Oryza sativa Os08g0556900 protein (Os08g0556900) [A0A0P0XJA3]

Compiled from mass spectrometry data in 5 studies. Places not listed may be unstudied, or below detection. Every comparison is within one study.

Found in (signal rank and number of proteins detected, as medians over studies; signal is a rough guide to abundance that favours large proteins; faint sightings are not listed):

- leaf: no. 1600 of 7500 (3 studies, 1500 to 2200)
- seed: no. 2700 of 6000 (1 study)
- seedling: no. 2300 of 4200 (1 study)
- shoot: no. 2400 of 4300 (1 study)
- shoot (Oryza sativa with Rhizoctonia solani): no. 2600 of 4300 (1 study)